## Rattus norvegicus Cdk16, Cyclin-dependent kinase 16

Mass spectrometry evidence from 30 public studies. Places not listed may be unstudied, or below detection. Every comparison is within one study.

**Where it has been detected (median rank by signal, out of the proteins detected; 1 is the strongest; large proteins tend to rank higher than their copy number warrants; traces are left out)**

• spleen: no. 120 of 2600 (1 study)
• skeletal muscle: no. 530 of 1700 (1 study)
• kidney: no. 780 of 2700 (3 studies, 330 to 820)
• muscle: no. 850 of 1400 (1 study)
• spinal cord: no. 2000 of 6700 (2 studies, 1700 to 2400)
• trigeminal ganglion: no. 1800 of 4800 (1 study)
• testis: no. 1500 of 3000 (4 studies, 110 to 3200)
• brain: no. 1600 of 3400 (4 studies, 300 to 4000)
• liver: no. 1500 of 2900 (4 studies, 360 to 3100)
• cultured neuronal cells: no. 2200 of 6300 (1 study)
• hippocampus: no. 2400 of 6800 (4 studies, 1500 to 4000)
• medial prefrontal cortex: no. 2000 of 4500 (1 study)
• lung: no. 2500 of 6400 (2 studies, 210 to 4700)
• bone marrow mesenchymal stromal cells: no. 2700 of 7300 (1 study)
• lateral septum: no. 2200 of 3800 (1 study)
• cerebellum molecular layer: no. 2600 of 5100 (1 study)
• cerebellar white matter: no. 2700 of 4900 (1 study)
• heart: no. 3200 of 6400 (3 studies, 450 to 3900)
• right ventricle: no. 2900 of 5300 (1 study)
• frontal cortex: no. 3200 of 5800 (2 studies, 3000 to 3300)
• left ventricle: no. 3100 of 5400 (1 study)
• right atrium: no. 3400 of 5700 (1 study)
• left atrium: no. 3400 of 5600 (1 study)
• NR8383 cells: no. 3600 of 6000 (1 study)
• cardiomyocytes: no. 3800 of 5500 (1 study)

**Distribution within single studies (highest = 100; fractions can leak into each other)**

• testis 100, spleen 89, liver 68, lung 66, down to skeletal muscle 25

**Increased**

• membrane-enriched fraction of rat L6 myoblast cell line differentiated into myotubes; 7-day myotubes vs undifferentiated myoblasts: 1.6x (n=3)

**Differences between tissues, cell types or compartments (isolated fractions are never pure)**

• Rattus norvegicus brain; synaptic vesicle fraction vs synaptosome fraction: 4.5x higher (n=3)
• Rattus norvegicus; skeletal muscle vs liver, both fresh frozen: 2x higher (n=4)

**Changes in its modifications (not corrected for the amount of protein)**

• S110 phosphorylation (Q63686): differentiated rat L6 myotubes; DNP vs untreated: 1.7x higher (n=4)
• S110 phosphorylation (Q63686): differentiated rat L6 myotubes; hyperosmotic stress vs untreated: 5.5x higher (n=3)
• S118 phosphorylation (A0A140UHY2): differentiated rat L6 myotubes; DNP vs untreated: 5.4x higher (n=4)
• S118 phosphorylation (A0A140UHY2): differentiated rat L6 myotubes; aripiprazole vs untreated: 4.1x higher (n=4)
• S118 phosphorylation (A0A140UHY2): differentiated rat L6 myotubes; hyperosmotic stress vs untreated: 2x higher (n=3)
• S120 phosphorylation (A0A140UHY2): differentiated rat L6 myotubes; DNP vs untreated: 5.7x higher (n=4)
• S120 phosphorylation (A0A140UHY2): differentiated rat L6 myotubes; aripiprazole vs untreated: quantified only in aripiprazole (n=4)
• S78 phosphorylation (Q63686): differentiated rat L6 myotubes; hyperosmotic stress vs untreated: 2.6x lower (n=3)